Title: Proteins in conditioned medium from human A13A pancreatic cancer non-stem cells (1 to 331 of 1325)

A13A is a human pancreatic ductal adenocarcinoma cell line carrying a KRAS G12V mutation. This page covers the non-stem cells of this line, which the study compared with cancer stem cells selected using CD133 magnetic beads. SILAC-labelled cells were washed and then kept for 48 hours in medium without serum or supplement, and the proteins released into that medium were precipitated and identified by mass spectrometry.

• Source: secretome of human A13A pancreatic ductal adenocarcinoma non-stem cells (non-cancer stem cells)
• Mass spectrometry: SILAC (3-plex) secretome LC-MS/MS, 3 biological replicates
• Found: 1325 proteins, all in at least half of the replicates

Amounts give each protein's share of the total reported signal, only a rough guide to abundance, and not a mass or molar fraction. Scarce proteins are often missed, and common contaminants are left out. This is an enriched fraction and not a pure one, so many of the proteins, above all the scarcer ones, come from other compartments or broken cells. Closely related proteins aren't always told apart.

Actin, cytoplasmic 2 (ACTG1/ACTB): 3.1%; Alpha-enolase (ENO1): 2.4%; Pyruvate kinase PKM (PKM): 2.1%; Elongation factor 1-alpha 1 (EEF1A1/EEF1A1P5): 2%; Fructose-bisphosphate aldolase A (ALDOA): 1.8%; Heat shock protein HSP 90-beta (HSP90AB1): 1.6%; Endoplasmic reticulum chaperone BiP (HSPA5): 1.6%; Endoplasmin (HSP90B1): 1.5%; Acidic leucine-rich nuclear phosphoprotein 32 family member A (ANP32A): 1.4%; Tubulin alpha-1B chain (TUBA1B): 1.3%; Peptidyl-prolyl cis-trans isomerase A (PPIA): 1.3%; Nucleolin (NCL): 1.3%; Protein disulfide-isomerase A3 (PDIA3): 1.3%; Keratin, type I cytoskeletal 18 (KRT18): 1.3%; L-lactate dehydrogenase A chain (LDHA): 1.2%; Heterogeneous nuclear ribonucleoproteins A2/B1 (HNRNPA2B1): 1.1%; Peptidyl-prolyl cis-trans isomerase B (PPIB): 1.1%; Fibronectin (FN1): 1.1%; 14-3-3 protein zeta/delta (YWHAZ): 1.1%; Carboxypeptidase E (CPE): 1%.
Secretogranin-1 (CHGB): 0.98%; Calreticulin (CALR): 0.88%; Triosephosphate isomerase (TPI1): 0.85%; Nucleoside diphosphate kinase B (NME2): 0.83%; Histone H2B type 1-M (H2BC14/H2BC15/H2BC9/…): 0.81%; Elongation factor 2 (EEF2): 0.79%; Chromogranin-A (CHGA): 0.78%; Stathmin (STMN1): 0.74%; Heat shock cognate 71 kDa protein (HSPA8): 0.73%; Heat shock protein HSP 90-alpha (HSP90AA1): 0.72%; Anterior gradient protein 2 homolog (AGR2): 0.7%; Glyceraldehyde-3-phosphate dehydrogenase (GAPDH): 0.69%; High mobility group protein B1 (HMGB1/HMGB1P1): 0.68%; Galectin-3-binding protein (LGALS3BP): 0.67%; Prelamin-A/C (LMNA): 0.67%; Heterogeneous nuclear ribonucleoprotein A1 (HNRNPA1/HNRNPA1L2/HNRNPA1L3): 0.66%; Secretogranin-3 (SCG3): 0.65%; Phosphoglycerate kinase 1 (PGK1): 0.64%; Protein disulfide-isomerase (P4HB): 0.63%; Myosin-9 (MYH9): 0.62%.
Protein S100-A6 (S100A6): 0.62%; Protein SET (SET): 0.59%; Protein disulfide-isomerase A4 (PDIA4): 0.58%; Fatty acid synthase (FASN): 0.57%; Tubulin beta-2B chain (TUBB2B/TUBB2A): 0.56%; Alpha-actinin-4 (ACTN4): 0.56%; Spectrin alpha chain, non-erythrocytic 1 (SPTAN1): 0.56%; Neurosecretory protein VGF (VGF): 0.54%; Filamin-B (FLNB): 0.52%; Histone H2A type 2-A (H2AC18/H2AC20): 0.51%; Heterogeneous nuclear ribonucleoproteins C1/C2 (HNRNPC): 0.49%; Secretogranin-2 (SCG2): 0.48%; Glucose-6-phosphate isomerase (GPI): 0.48%; Peroxiredoxin-1 (PRDX1): 0.48%; 60 kDa heat shock protein, mitochondrial (HSPD1): 0.48%; Profilin-1 (PFN1): 0.42%; Tropomyosin 3 (TPM3): 0.4%; Peroxiredoxin-2 (PRDX2): 0.39%; Spectrin beta chain, non-erythrocytic 1 (SPTBN1): 0.37%; Clathrin heavy chain 1 (CLTC): 0.36%.
Interleukin enhancer-binding factor 3 (ILF3): 0.36%; Histone H3.2 (H3C15): 0.34%; Amyloid-beta precursor protein (APP): 0.33%; Creatine kinase B-type (CKB): 0.33%; Villin-1 (VIL1): 0.32%; Annexin A2 (ANXA2/ANXA2P2): 0.32%; X-ray repair cross-complementing protein 6 (XRCC6): 0.32%; Lumican (LUM): 0.31%; Phosphoglycerate mutase 1 (PGAM1): 0.31%; 14-3-3 protein gamma (YWHAG): 0.29%; Trypsin-2 (PRSS2): 0.29%; Nucleophosmin (NPM1): 0.29%; Histone H4 (H4C1): 0.29%; GTP-binding nuclear protein Ran (RAN): 0.28%; Malate dehydrogenase, mitochondrial (MDH2): 0.28%; Tubulin beta-4B chain (TUBB4B): 0.28%; Mitochondrial import receptor subunit TOM20 homolog (TOMM20): 0.27%; Parkinson disease protein 7 (PARK7): 0.26%; Splicing factor, proline- and glutamine-rich (SFPQ): 0.26%; Transketolase (TKT): 0.25%.
Plastin-2 (LCP1): 0.25%; 14-3-3 protein epsilon (YWHAE): 0.24%; X-ray repair cross-complementing protein 5 (XRCC5): 0.24%; Vimentin (VIM): 0.23%; Lupus La protein (SSB): 0.23%; Peptidyl-glycine alpha-amidating monooxygenase (PAM): 0.23%; Zinc-alpha-2-glycoprotein (AZGP1): 0.23%; SERPINE1 mRNA-binding protein 1 (SERBP1): 0.23%; Dihydropyrimidinase-related protein 3 (DPYSL3): 0.22%; Exportin-2 (CSE1L): 0.22%; 14-3-3 protein beta/alpha (YWHAB): 0.22%; Eukaryotic initiation factor 4A-II (EIF4A2): 0.22%; Isocitrate dehydrogenase [NADP] cytoplasmic (IDH1): 0.22%; Adenosylhomocysteinase (AHCY): 0.22%; Heterogeneous nuclear ribonucleoprotein K (HNRNPK): 0.21%; Moesin (MSN): 0.21%; Ubiquitin-ribosomal protein eS31 fusion protein (RPS27A/UBC): 0.21%; Acidic leucine-rich nuclear phosphoprotein 32 family member B (ANP32B): 0.21%; Poly [ADP-ribose] polymerase 1 (PARP1): 0.21%; Small ribosomal subunit protein eS4, X isoform (RPS4X): 0.21%.
Sodium/potassium-transporting ATPase subunit alpha-1 (ATP1A1): 0.21%; Small ribosomal subunit protein uS3 (RPS3): 0.21%; Heterogeneous nuclear ribonucleoprotein U (HNRNPU): 0.21%; Polypyrimidine tract-binding protein 1 (PTBP1): 0.21%; Hepatoma-derived growth factor (HDGF): 0.2%; Beta-2-microglobulin (B2M): 0.2%; Obscurin (OBSCN): 0.2%; Ras GTPase-activating-like protein IQGAP1 (IQGAP1): 0.2%; T-complex protein 1 subunit theta (CCT8): 0.2%; Cytoplasmic dynein 1 heavy chain 1 (DYNC1H1): 0.19%; Heterogeneous nuclear ribonucleoprotein A/B (HNRNPAB): 0.19%; Amino acid transporter heavy chain SLC3A2 (SLC3A2): 0.19%; Proprotein convertase subtilisin/kexin type 9 (PCSK9): 0.18%; Stress-induced-phosphoprotein 1 (STIP1): 0.18%; Proteasome subunit alpha type-1 (PSMA1): 0.18%; Elongation factor 1-gamma (EEF1G): 0.18%; Heterogeneous nuclear ribonucleoprotein Q (SYNCRIP): 0.18%; Small ribosomal subunit protein uS4 (RPS9): 0.17%; Tubulin beta chain (TUBB): 0.17%; Heterogeneous nuclear ribonucleoprotein A3 (HNRNPA3): 0.17%.
14-3-3 protein sigma (SFN): 0.17%; Lamin-B1 (LMNB1): 0.17%; Adenylyl cyclase-associated protein 1 (CAP1): 0.17%; Calumenin (CALU): 0.17%; Proteasome subunit alpha type-3 (PSMA3): 0.17%; Malate dehydrogenase, cytoplasmic (MDH1): 0.17%; Large ribosomal subunit protein uL18 (RPL5): 0.17%; Activated RNA polymerase II transcriptional coactivator p15 (SUB1): 0.17%; Protein disulfide-isomerase A6 (PDIA6): 0.16%; Cystatin-C (CST3): 0.16%; 10 kDa heat shock protein, mitochondrial (HSPE1): 0.16%; Purine nucleoside phosphorylase (PNP): 0.16%; Neuroserpin (SERPINI1): 0.16%; Importin subunit beta-1 (KPNB1): 0.16%; Small ribosomal subunit protein eS8 (RPS8): 0.16%; DNA repair nuclease/redox regulator APEX1 (APEX1): 0.16%; Glucosidase 2 subunit beta (PRKCSH): 0.16%; Rab GDP dissociation inhibitor beta (GDI2): 0.15%; Heat shock 70 kDa protein 1B (HSPA1B/HSPA1A): 0.15%; 45 kDa calcium-binding protein (SDF4): 0.15%.
Plastin-1 (PLS1): 0.15%; Large ribosomal subunit protein uL1 (RPL10A): 0.15%; Interleukin enhancer-binding factor 2 (ILF2): 0.15%; Cofilin-1 (CFL1): 0.15%; Isocitrate dehydrogenase [NADP], mitochondrial (IDH2): 0.15%; Small ribosomal subunit protein uS2 (RPSA): 0.15%; Large ribosomal subunit protein uL10 (RPLP0/RPLP0P6): 0.14%; L-lactate dehydrogenase B chain (LDHB): 0.14%; Nuclear migration protein nudC (NUDC): 0.14%; Vinculin (VCL): 0.14%; Heterogeneous nuclear ribonucleoprotein D0 (HNRNPD): 0.13%; T-complex protein 1 subunit beta (CCT2): 0.13%; 6-phosphogluconate dehydrogenase, decarboxylating (PGD): 0.13%; Polyadenylate-binding protein 1 (PABPC1/PABPC3): 0.13%; Proteasome subunit alpha type-5 (PSMA5): 0.13%; Ribosome-binding protein 1 (RRBP1): 0.13%; Thioredoxin domain-containing protein 5 (TXNDC5): 0.13%; Nucleobindin-1 (NUCB1): 0.13%; T-complex protein 1 subunit epsilon (CCT5): 0.12%; Spliceosome RNA helicase DDX39B (DDX39B): 0.12%.
Non-POU domain-containing octamer-binding protein (NONO): 0.12%; Large ribosomal subunit protein uL3 (RPL3): 0.12%; Heat shock 70 kDa protein 4 (HSPA4): 0.12%; T-complex protein 1 subunit delta (CCT4): 0.12%; Small ribosomal subunit protein uS5 (RPS2): 0.12%; T-complex protein 1 subunit gamma (CCT3): 0.12%; Large ribosomal subunit protein uL4 (RPL4): 0.12%; Ezrin (EZR): 0.12%; Proliferation-associated protein 2G4 (PA2G4): 0.12%; Dihydropyrimidinase-related protein 2 (DPYSL2): 0.11%; Creatine kinase U-type, mitochondrial (CKMT1A): 0.11%; Phosphatidylethanolamine-binding protein 1 (PEBP1): 0.11%; Sulfhydryl oxidase 1 (QSOX1): 0.11%; ATP-dependent RNA helicase A (DHX9): 0.11%; RNA-binding protein FUS (FUS): 0.11%; Small ribosomal subunit protein RACK1 (RACK1): 0.11%; Stress-70 protein, mitochondrial (HSPA9): 0.11%; Microtubule-associated protein 1B (MAP1B): 0.11%; Neuroendocrine convertase 1 (PCSK1): 0.11%; Myeloid-derived growth factor (MYDGF): 0.11%.
Peptidyl-prolyl cis-trans isomerase FKBP4 (FKBP4): 0.11%; Proteasome subunit alpha type-4 (PSMA4): 0.11%; ATPase inhibitor, mitochondrial (ATP5IF1): 0.11%; T-complex protein 1 subunit zeta (CCT6A): 0.1%; Eukaryotic translation initiation factor 5A-1 (EIF5A/EIF5AL1/EIF5A2): 0.1%; Histone H2B type 2-E (H2BC21/H2BC3/H2BC17/…): 0.1%; Small ribosomal subunit protein eS1 (RPS3A): 0.1%; Proteasome subunit alpha type-7 (PSMA7): 0.1%; F-actin-capping protein subunit beta (CAPZB): 0.1%; ATP-citrate synthase (ACLY): 0.1%; Alpha-actinin-1 (ACTN1): 0.1%; Glutamine--fructose-6-phosphate aminotransferase [isomerizing] 1 (GFPT1): 0.1%; T-complex protein 1 subunit alpha (TCP1): 0.099%; Fructose-bisphosphate aldolase C (ALDOC): 0.098%; Small ribosomal subunit protein uS13 (RPS18): 0.097%; Transitional endoplasmic reticulum ATPase (VCP): 0.097%; T-complex protein 1 subunit eta (CCT7): 0.095%; Insulin-like growth factor-binding protein 2 (IGFBP2): 0.095%; Neurotensin/neuromedin N (NTS): 0.094%; Translationally-controlled tumor protein (TPT1): 0.094%.
High mobility group protein B2 (HMGB2): 0.094%; Heterogeneous nuclear ribonucleoprotein L (HNRNPL): 0.092%; Hydroxymethylglutaryl-CoA synthase, cytoplasmic (HMGCS1): 0.091%; Ubiquitin-like modifier-activating enzyme 1 (UBA1): 0.091%; Carbonic anhydrase 9 (CA9): 0.091%; Heterogeneous nuclear ribonucleoprotein H (HNRNPH1): 0.091%; Hsc70-interacting protein (ST13/ST13P5/ST13P4): 0.09%; Lamin-B2 (LMNB2): 0.09%; Small ribosomal subunit protein uS9 (RPS16): 0.089%; Bifunctional glutamate/proline--tRNA ligase (EPRS1): 0.089%; Transaldolase (TALDO1): 0.089%; ATP-dependent 6-phosphofructokinase, platelet type (PFKP): 0.089%; 14-3-3 protein theta (YWHAQ): 0.088%; Proteasome subunit alpha type-6 (PSMA6): 0.088%; Rho GDP-dissociation inhibitor 1 (ARHGDIA): 0.088%; Large ribosomal subunit protein uL30 (RPL7): 0.088%; Staphylococcal nuclease domain-containing protein 1 (SND1): 0.088%; Nucleobindin-2 (NUCB2): 0.087%; Peptidyl-prolyl cis-trans isomerase FKBP3 (FKBP3): 0.087%; Small ribosomal subunit protein uS8 (RPS15A): 0.085%.
Small ribosomal subunit protein eS6 (RPS6): 0.084%; Transgelin-2 (TAGLN2): 0.084%; Nucleosome assembly protein 1-like 4 (NAP1L4): 0.084%; Thioredoxin (TXN): 0.083%; NHP2-like protein 1 (SNU13): 0.083%; Eukaryotic translation initiation factor 3 subunit J (EIF3J): 0.083%; Filamin-A (FLNA): 0.083%; Bifunctional purine biosynthesis protein ATIC (ATIC): 0.083%; Elongation factor Tu, mitochondrial (TUFM): 0.082%; C-1-tetrahydrofolate synthase, cytoplasmic (MTHFD1): 0.082%; Heat shock protein 105 kDa (HSPH1): 0.082%; Tropomyosin 1 (TPM1): 0.08%; Heterogeneous nuclear ribonucleoprotein M (HNRNPM): 0.08%; Large ribosomal subunit protein uL2 (RPL8): 0.08%; Proteasome activator complex subunit 1 (PSME1): 0.079%; Nuclear autoantigenic sperm protein (NASP): 0.078%; Proteasome subunit beta type-3 (PSMB3): 0.077%; Superoxide dismutase [Cu-Zn] (SOD1): 0.076%; Ras-related protein Rap-1b (RAP1B/RAP1BL/RAP1A): 0.074%; Small ribosomal subunit protein uS17 (RPS11): 0.073%.
Inorganic pyrophosphatase (PPA1): 0.073%; Transforming growth factor-beta-induced protein ig-h3 (TGFBI): 0.073%; Hypoxia up-regulated protein 1 (HYOU1): 0.073%; Neutral alpha-glucosidase AB (GANAB): 0.072%; Aspartate--tRNA ligase, cytoplasmic (DARS1): 0.072%; UDP-glucose 6-dehydrogenase (UGDH): 0.072%; Proteasome subunit beta type-7 (PSMB7): 0.071%; Phosphoserine aminotransferase (PSAT1): 0.071%; Alanine--tRNA ligase, cytoplasmic (AARS1): 0.07%; Activator of 90 kDa heat shock protein ATPase homolog 1 (AHSA1): 0.07%; Ras-related protein Rab-7a (RAB7A): 0.069%; Beta-hexosaminidase subunit beta (HEXB): 0.069%; ADP-ribosylation factor 1 (ARF1/ARF3): 0.068%; Large ribosomal subunit protein eL15 (RPL15): 0.068%; Reticulocalbin-1 (RCN1): 0.068%; Serine/arginine-rich splicing factor 1 (SRSF1): 0.067%; Protein RCC2 (RCC2): 0.067%; Large ribosomal subunit protein eL6 (RPL6): 0.067%; Multifunctional procollagen lysine hydroxylase and glycosyltransferase LH3 (PLOD3): 0.066%; Calnexin (CANX): 0.066%.
Chloride intracellular channel protein 1 (CLIC1): 0.065%; Probable ATP-dependent RNA helicase DDX5 (DDX5): 0.065%; Apoptosis inhibitor 5 (API5): 0.065%; Eukaryotic translation initiation factor 3 subunit C (EIF3C/EIF3CL): 0.065%; ERO1-like protein alpha (ERO1A): 0.065%; Small ribosomal subunit protein eS26 (RPS26/RPS26P11): 0.064%; Leukocyte elastase inhibitor (SERPINB1): 0.064%; Tubulin-specific chaperone A (TBCA): 0.063%; Ubiquitin-like protein ISG15 (ISG15): 0.063%; Coatomer subunit alpha (COPA): 0.062%; Proteasome subunit beta type-1 (PSMB1): 0.061%; KH domain-containing, RNA-binding, signal transduction-associated protein 1 (KHDRBS1): 0.061%; F-actin-capping protein subunit alpha-1 (CAPZA1): 0.06%; Cullin-associated NEDD8-dissociated protein 1 (CAND1): 0.06%; Aspartate aminotransferase, cytoplasmic (GOT1): 0.06%; Ferritin heavy chain (FTH1): 0.059%; Thioredoxin reductase 1, cytoplasmic (TXNRD1): 0.059%; Large ribosomal subunit protein uL22 (RPL17): 0.058%; Ribosomal protein L10 (RPL10): 0.058%; Cytosolic non-specific dipeptidase (CNDP2): 0.058%.
Destrin (DSTN): 0.058%; Transcription intermediary factor 1-beta (TRIM28): 0.058%; Actin-related protein 3 (ACTR3): 0.058%; Isoleucine--tRNA ligase, cytoplasmic (IARS1): 0.057%; Peptidyl-prolyl cis-trans isomerase FKBP1A (FKBP1A): 0.057%; Tropomyosin alpha-4 chain (TPM4): 0.057%; Eukaryotic translation initiation factor 3 subunit A (EIF3A): 0.057%; Gamma-glutamyl hydrolase (GGH): 0.057%; Protein arginine N-methyltransferase 1 (PRMT1): 0.057%; Proteasome subunit beta type-5 (PSMB5): 0.057%; Small ribosomal subunit protein uS12 (RPS23): 0.057%; RNA-binding motif protein, X chromosome (RBMX/RBMXL1): 0.056%; Large ribosomal subunit protein uL11 (RPL12): 0.055%; Tubulin alpha-4A chain (TUBA4A): 0.054%; Heterogeneous nuclear ribonucleoprotein R (HNRNPR): 0.053%; Eukaryotic translation initiation factor 5 (EIF5): 0.053%; Calsyntenin-1 (CLSTN1): 0.052%; Sorbitol dehydrogenase (SORD): 0.052%; Protein-L-isoaspartate(D-aspartate) O-methyltransferase (PCMT1): 0.052%; Puromycin-sensitive aminopeptidase (NPEPPS): 0.052%.
Exportin-1 (XPO1): 0.051%; Farnesyl pyrophosphate synthase (FDPS): 0.051%; D-dopachrome decarboxylase (DDT/DDTL): 0.051%; Glycogen phosphorylase, brain form (PYGB): 0.051%; Histone H2A.V (H2AZ2/H2AZ1): 0.051%; Metalloproteinase inhibitor 1 (TIMP1): 0.051%; Aconitate hydratase, mitochondrial (ACO2): 0.051%; Obg-like ATPase 1 (OLA1): 0.051%; V-type proton ATPase catalytic subunit A (ATP6V1A): 0.05%; Aspartate aminotransferase, mitochondrial (GOT2): 0.05%; Large ribosomal subunit protein uL6 (RPL9): 0.05%; Drebrin (DBN1): 0.049%; Macrophage migration inhibitory factor (MIF): 0.049%; Small ribosomal subunit protein eS25 (RPS25): 0.048%; Calcyclin-binding protein (CACYBP): 0.048%; ATP-dependent 6-phosphofructokinase, muscle type (PFKM): 0.048%; Far upstream element-binding protein 2 (KHSRP): 0.048%; ATP-dependent RNA helicase DHX15 (DHX15): 0.048%; Fatty acid-binding protein 5 (FABP5): 0.048%; Glycine--tRNA ligase (GARS1): 0.047%.
Splicing factor 3A subunit 3 (SF3A3): 0.047%; Large ribosomal subunit protein uL5 (RPL11): 0.046%; FACT complex subunit SPT16 (SUPT16H): 0.046%; Large ribosomal subunit protein eL33 (RPL35A): 0.046%; Proliferating cell nuclear antigen (PCNA): 0.046%; Heterogeneous nuclear ribonucleoprotein A0 (HNRNPA0): 0.046%; Threonine--tRNA ligase 1, cytoplasmic (TARS1): 0.046%; Ran GTPase-activating protein 1 (RANGAP1): 0.046%; Heterogeneous nuclear ribonucleoprotein D-like (HNRNPDL): 0.045%; Coatomer subunit beta' (COPB2): 0.045%; Alpha-2-macroglobulin receptor-associated protein (LRPAP1): 0.045%.

Alongside classical secreted and ER-resident proteins such as fibronectin, BiP, endoplasmin, calreticulin and galectin-3-binding protein, the list carries a clear neuroendocrine secretory signature: chromogranin A, secretogranins 1 and 3, VGF and carboxypeptidase E. Glycolytic enzymes, histones and hnRNPs are also prominent. These most likely come from cells that died or lysed during collection, so this is not a purely secreted fraction.